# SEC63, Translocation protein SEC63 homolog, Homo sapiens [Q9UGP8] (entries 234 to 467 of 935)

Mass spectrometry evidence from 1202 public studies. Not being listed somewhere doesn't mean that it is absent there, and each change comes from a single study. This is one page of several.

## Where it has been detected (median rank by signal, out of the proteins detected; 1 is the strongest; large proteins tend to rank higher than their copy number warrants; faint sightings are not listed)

92-1 cells	#930 of 2900 (1 study)
blastocyst	#1300 of 5800 (1 study)
OKF6/TERT1 cells	#1100 of 4100 (1 study)
22Rv1 cells	#1300 of 5600 (6 studies, 520 to 1900)
N/TERT keratinocytes	#1200 of 4700 (1 study)
KG-1 cells	#1300 of 6000 (1 study)
451Lu cells	#1100 of 4000 (1 study)
cervical squamous cell carcinoma cells	#1400 of 6300 (1 study)
U937 cells	#1300 of 5400 (6 studies, 890 to 1600)
NB4 cells	#1200 of 4900 (2 studies, 1100 to 1300)
peripheral blood AML blasts	#1300 of 5500 (1 study)
SF188 cells	#920 of 2800 (1 study)
OMM2.3 cells	#1000 of 3300 (1 study)
SH-SY5Y cells	#1500 of 7300 (14 studies, middle half 1200 to 1800)
HCCLM3 cells	#1400 of 5800 (1 study)
peripheral blood leukemia cells	#1300 of 5600 (3 studies, 1300 to 1500)
ERα-CALUX cells	#1200 of 4700 (1 study)
BT40 cells	#1200 of 4600 (1 study)
A549 cells (Homo sapiens with Simian adenovirus Y25 with Severe acute respiratory syndrome coronavirus 2)	#1400 of 6400 (1 study)
colorectal cancer organoids	#1400 of 6200 (3 studies, 800 to 1800)
1BR3-hTERT cells	#1500 of 7400 (1 study)
MV4-11 cells	#1400 of 6300 (6 studies, 1100 to 2200)
MIA PaCa-2 cells	#1400 of 6100 (9 studies, middle half 1200 to 1700)
UM-UC-3 cells	#1200 of 4100 (2 studies, 920 to 1400)
skin tumor	#1500 of 6500 (1 study)
KM12L4a cells	#1400 of 5600 (1 study)
ACH-3P cells	#930 of 2600 (1 study)
DKFZ-BT40 cells	#1400 of 5600 (1 study)
A-498 cells	#1600 of 7400 (1 study)
tumor pericytes	#1400 of 5600 (1 study)
germinal vesicle oocytes	#1400 of 6000 (1 study)
articular chondrocytes	#1600 of 7200 (1 study)
AC16 cells	#1500 of 6500 (2 studies)
bile duct	#1200 of 4600 (1 study)
U-87 MG cells	#1300 of 5200 (4 studies, 600 to 1800)
HPAC cells	#1400 of 6100 (1 study)
NT2 cells	#1400 of 6100 (2 studies, 930 to 2000)
NCI-H660 cells	#1800 of 9500 (1 study)
CD8+ CAR-T cells	#1500 of 6400 (1 study)
cancer cell lines	#1500 of 6900 (2 studies, 920 to 2200)
neural stem cells	#1700 of 8400 (2 studies)
blood outgrowth endothelial cells	#1700 of 8300 (1 study)
U251 cells	#1400 of 5400 (3 studies, 1100 to 1600)
iPSC-derived podocytes	#1100 of 3400 (1 study)
SGBS preadipocytes	#960 of 2600 (1 study)
limbal epithelial stem cells	#1200 of 4100 (1 study)
tumor-associated macrophages	#1300 of 4700 (2 studies, 810 to 1800)
blood platelets	#1200 of 4100 (1 study)
2-cell embryo	#1500 of 6100 (1 study)
HBEC3-KT cells	#1300 of 4600 (1 study)
KM12 cells	#1400 of 5500 (2 studies, 1100 to 1700)
SW1710 cells	#950 of 2500 (1 study)
PC-3 and PC-3M cells	#970 of 2600 (1 study)
Huh7 xenograft tumor (Homo sapiens with Mus musculus)	#1300 of 4400 (1 study)
H1299 cells	#1600 of 7300 (3 studies, 960 to 2000)
iPSC-derived astrocytes (Homo sapiens with JC polyomavirus)	#1600 of 7600 (1 study)
HEK293T cells	#1400 of 5400 (44 studies, middle half 960 to 2000)
PC-3 cells	#1500 of 6000 (8 studies, middle half 1200 to 1900)
brain endothelial cells	#1800 of 8500 (1 study)
astrocytes	#1200 of 4000 (3 studies, 930 to 1600)
myoblasts (Homo sapiens with Zika virus)	#1100 of 3300 (1 study)
induced neurons	#1500 of 5900 (5 studies, 440 to 1900)
LS1034 cells	#1700 of 7900 (1 study)
U1 cells (Homo sapiens with Human immunodeficiency virus 1)	#1500 of 6400 (1 study)
liver endothelial cells	#1800 of 8400 (1 study)
NT2-D1 cells	#1300 of 4800 (1 study)
kidney endothelial cells	#1800 of 8500 (1 study)
EGI-1 cells	#1500 of 5800 (1 study)
HPNE cells	#1300 of 4900 (1 study)
2102Ep cells	#1100 of 3200 (1 study)
A549 cells (Homo sapiens with Influenza A virus)	#1600 of 7100 (4 studies, 1300 to 1900)
Caco-2 cells	#1300 of 4900 (6 studies, 980 to 2400)
VCaP cells	#1500 of 6300 (2 studies)
A431 cells	#1700 of 7900 (3 studies, 600 to 1900)
HEL cells	#1400 of 5500 (1 study)
K562 cells	#1500 of 6100 (21 studies, middle half 1200 to 2000)
intestinal epithelial cell monolayers	#1400 of 5500 (1 study)
NCI-H1975 cells	#1400 of 5500 (2 studies, 820 to 2100)
Patu-T cells	#1000 of 2800 (1 study)
UPMD2 cells	#1100 of 3200 (1 study)
MEL202 R625G-DEG cells	#1700 of 7900 (1 study)
iPSC-derived retinal pigment epithelium	#1700 of 7600 (1 study)
OCI-AML3 cells	#1300 of 4300 (3 studies, 700 to 1300)
Huh1 cells	#1500 of 5900 (2 studies, 1100 to 1900)
MFM223 and MDA-MB-231 cells	#1600 of 6900 (1 study)
KMS-34 cells	#1300 of 4700 (1 study)
LGG275 astrocytoma cells	#1400 of 5300 (1 study)
HepG2 cells	#1500 of 5800 (21 studies, middle half 1100 to 1700)
liver	#1400 of 4700 (20 studies, middle half 1100 to 1700)
trophoblast stem cells	#1400 of 5200 (2 studies, 930 to 1900)
HCC1937 cells	#1300 of 4100 (1 study)
SK-MEL-2 cells	#1600 of 6600 (1 study)
MOLT-16 cells	#1200 of 3400 (1 study)
bronchial epithelial cells (Homo sapiens with Severe acute respiratory syndrome-related coronavirus)	#1500 of 5400 (1 study)
cerebral organoids	#1700 of 6800 (5 studies, 1100 to 2200)
meibomian gland carcinoma cells	#1200 of 3800 (1 study)
interventricular septum	#1500 of 5400 (1 study)
T2 cells	#1400 of 4700 (1 study)
Capan-2 cells	#1400 of 4900 (1 study)
LS174T cells	#1600 of 6000 (1 study)
KARPAS-45 cells	#1200 of 3400 (1 study)
lung endothelial cells	#1900 of 8500 (1 study)
visceral adipose tissue	#1000 of 2400 (2 studies, 540 to 1400)
MDA-MB-435 cells	#930 of 2000 (1 study)
SW620 cells	#1700 of 6700 (4 studies, 830 to 2000)
hTERT RPE-1 cells	#1800 of 7100 (3 studies, 1600 to 3100)
breast cell lines	#1000 of 2300 (1 study)
RS4;11 cells	#1600 of 5800 (1 study)
neural progenitor cells	#1800 of 7300 (3 studies, 1300 to 2300)
CD4+ CAR-T cells	#1500 of 5100 (1 study)
dermal lymphatic endothelial cells	#1400 of 4600 (1 study)
DLD-1 cells	#1400 of 4200 (8 studies, middle half 1200 to 1700)
UPMM2 cells	#1100 of 3000 (1 study)
aortic smooth muscle cells	#1500 of 5300 (1 study)
OPM-2 cells	#1900 of 8100 (1 study)
HCT-15 cells	#1500 of 5400 (1 study)
bronchial epithelial cells (Homo sapiens with Severe acute respiratory syndrome coronavirus 2)	#1500 of 5400 (1 study)
iPSC-derived cortical neurons	#1600 of 5500 (2 studies, 990 to 2100)
WI-38 cells	#1100 of 2500 (1 study)
pancreatic islets	#1400 of 4700 (3 studies, 870 to 2100)
ARPE-19 cells	#1700 of 6600 (2 studies, 1100 to 2300)
low-grade serous ovarian cancer cells	#1200 of 3400 (1 study)
P12-ICHIKAWA cells	#1200 of 3300 (1 study)
IMR-32 cells	#1200 of 3200 (1 study)
olfactory neuroepithelial cells	#1200 of 2900 (1 study)
MDA-MB-415 cells	#1400 of 4000 (1 study)
SD-1 cells	#1600 of 5700 (1 study)
cortical organoids	#1500 of 4900 (4 studies, 1300 to 1700)
MDA-MB-231-LM2 cells	#1600 of 5600 (1 study)
SK-OV-3 cells	#1400 of 4400 (4 studies, 880 to 2200)
foreskin fibroblasts	#1200 of 3000 (3 studies, 960 to 1200)
T24 cells	#1600 of 5700 (3 studies, 1600 to 2400)
nasal mucosa	#1400 of 4000 (1 study)
monocyte-derived macrophages	#1500 of 5000 (8 studies, middle half 1200 to 1800)
HFF-1 cells	#1500 of 4700 (4 studies, 780 to 1800)
ovarian tumor	#1900 of 7300 (3 studies, 1700 to 2300)
HK-2 cells (Homo sapiens with Severe acute respiratory syndrome coronavirus 2)	#1400 of 4300 (1 study)
MCF7-TR cells	#770 of 1300 (1 study)
iPSC-derived microglia	#1800 of 6700 (2 studies, 1100 to 2500)
gingival epithelial cells	#730 of 1100 (1 study)
mesenchymal stem cells	#1500 of 4800 (4 studies, 770 to 1800)
mature monocyte-derived dendritic cells	#1300 of 3800 (1 study)
CCRF-CEM cells	#1300 of 3600 (1 study)
iPS cells	#1300 of 3400 (5 studies, 960 to 1700)
cardiac endothelial cells	#2000 of 8400 (1 study)
A549 cells	#1800 of 6300 (26 studies, middle half 1500 to 2400)
intestinal organoid monolayers (Homo sapiens with microbial community)	#1800 of 6300 (1 study)
ES-2 cells	#1500 of 4800 (1 study)
BT-474 cells	#1900 of 7700 (2 studies, 1700 to 2200)
colorectal tumor	#1900 of 7000 (2 studies, 1500 to 2200)
A549-ACE2 cells	#1700 of 5700 (3 studies, 1100 to 2300)
SW480 and SW620 cells	#1400 of 3700 (1 study)
MDA-MB-231 cells	#1500 of 4600 (34 studies, middle half 1200 to 1900)
monocytes (Homo sapiens with Zika virus)	#1200 of 2800 (1 study)
NCI-H2030 cells	#1700 of 5600 (2 studies, 1600 to 1800)
pancreatic neuroendocrine neoplasm	#1900 of 7000 (1 study)
ovarian carcinoma	#1500 of 4400 (1 study)
MNT-1 cells	#1700 of 5800 (2 studies, 800 to 2600)
SK-N-BE(2)-C cells	#1500 of 4700 (1 study)
LOUCY cells	#1400 of 3600 (1 study)
LPS141 cells	#1900 of 6600 (1 study)
A549-ACE2 cells (Homo sapiens with Severe acute respiratory syndrome coronavirus 2)	#1700 of 5700 (3 studies, 1100 to 2300)
SK-BR-3 cells	#1700 of 5600 (3 studies, 1600 to 1900)
HT-29 cells	#2000 of 7500 (5 studies, 960 to 2200)
iPSC-derived astrocytes	#1900 of 6800 (4 studies, 720 to 2000)
H4 cells	#1700 of 5100 (1 study)
blood neutrophils	#1400 of 3900 (8 studies, middle half 1200 to 1700)
AC16 cells (Homo sapiens with Severe acute respiratory syndrome coronavirus 2)	#1500 of 4400 (1 study)
adipose-derived stem cells	#1300 of 3100 (1 study)
organotypic epidermis	#1900 of 6700 (1 study)
BJ-5ta cells	#1900 of 6400 (1 study)
brain microvascular endothelial cells	#1600 of 4900 (5 studies, 1300 to 2600)
myoblasts	#1200 of 2700 (2 studies, 1100 to 1300)
kidney tubulointerstitium	#1900 of 6800 (1 study)
A375 cells	#1800 of 6000 (13 studies, middle half 1400 to 2400)
SU-DIPGXIII cells	#1200 of 2600 (1 study)
A549 cells (Homo sapiens with Human adenovirus C serotype 5)	#1800 of 5600 (1 study)
BE(2)-C cells	#1700 of 5400 (2 studies, 1500 to 2000)
OV81.2 cells	#2000 of 7200 (1 study)
neutrophils	#1300 of 3100 (4 studies, 1200 to 1800)
C-28/I2 cells	#1500 of 3800 (1 study)
colon organoids	#1700 of 5400 (2 studies, 1400 to 2100)
SNU-C5 cells (Homo sapiens with Escherichia coli)	#2300 of 9100 (1 study)
skeletal muscle myotubes	#1400 of 3400 (2 studies, 1200 to 1600)
prostate tumor orthograft (Homo sapiens with Mus musculus)	#1300 of 3000 (1 study)
A2780 cells	#1900 of 6300 (2 studies, 1500 to 2300)
prostate cancer organoids	#2000 of 7100 (1 study)
embryoid bodies	#2000 of 7200 (1 study)
cardiac fibroblasts	#1400 of 3200 (2 studies, 1300 to 1400)
DU145 cells	#1900 of 6200 (2 studies, 1600 to 2200)
coronary artery smooth muscle cells	#1400 of 3600 (2 studies, 1400 to 1500)
SCC-25 cells	#1400 of 3300 (1 study)
LUHMES cells	#1600 of 4700 (2 studies, 1600 to 1700)
aortic endothelial cells	#1900 of 6100 (2 studies)
synovial membrane	#2000 of 7000 (1 study)
cholangiocytes	#2100 of 7500 (1 study)
HFF-1 cells (Homo sapiens with Monkeypox virus)	#1300 of 3000 (1 study)
epidermis	#1100 of 2100 (2 studies)
HEK293 Flp-In cells	#2200 of 8400 (1 study)
ALL-SIL cells	#1400 of 3300 (1 study)
MCF7 cells	#1700 of 4600 (28 studies, middle half 1000 to 2200)
CD34+ bone marrow cells	#1600 of 4100 (1 study)
U2OS cells	#1800 of 5200 (18 studies, middle half 1300 to 2000)
MO3.13 cells	#1000 of 1700 (3 studies, 940 to 1300)
A549 cells (Homo sapiens with Influenza B virus)	#1800 of 5300 (1 study)
pancreatic tumor	#2200 of 8200 (2 studies, 1300 to 3200)
AMO-1 cells	#1800 of 5300 (1 study)
HPB-ALL cells	#1400 of 3200 (1 study)
QBI-293 cells	#2100 of 7000 (1 study)
lymphoma cell lines	#2400 of 9100 (1 study)
iPSC-derived cardiomyocytes	#1900 of 6100 (6 studies, 1200 to 2600)
iPSC-derived cardiomyocyte differentiation culture	#1600 of 4400 (1 study)
lymphoblastoid cells	#1500 of 3600 (2 studies)
AsPC-1 cells	#1800 of 5300 (2 studies, 990 to 2700)
UPMM3 cells	#1400 of 3200 (1 study)
RPE1 cells	#1800 of 5100 (2 studies, 1300 to 2300)
SNU-C5 cells	#2200 of 8000 (1 study)
macrophages	#1500 of 3600 (2 studies)
intermediate monocytes	#1600 of 4100 (1 study)
dermal microvascular endothelial cells	#2100 of 6700 (2 studies, 800 to 3300)
H441 cells	#2200 of 7600 (3 studies, 890 to 2500)
LP-1 cells	#2300 of 8100 (1 study)
brainstem organoids	#1400 of 3000 (1 study)
MM.1S cells	#1900 of 5400 (7 studies, 980 to 2200)
cultured adipocytes	#2000 of 6000 (1 study)
T47D cells	#1600 of 3800 (7 studies, 1100 to 1900)
KGN cells	#1600 of 4100 (3 studies, 1000 to 1600)
Merkel cell carcinoma xenograft tumor (Homo sapiens with Mus musculus)	#2600 of 11000 (1 study)
breast	#2100 of 6600 (2 studies, 1400 to 2700)
LNCaP-abl cells	#1100 of 1900 (1 study)
H226 cells	#1400 of 3100 (1 study)
H1944 cells	#1300 of 2700 (1 study)
NBL-S cells	#1600 of 3900 (1 study)
intracellular in epithelial cells (Pseudomonas aeruginosa with Homo sapiens)	#1700 of 4200 (1 study)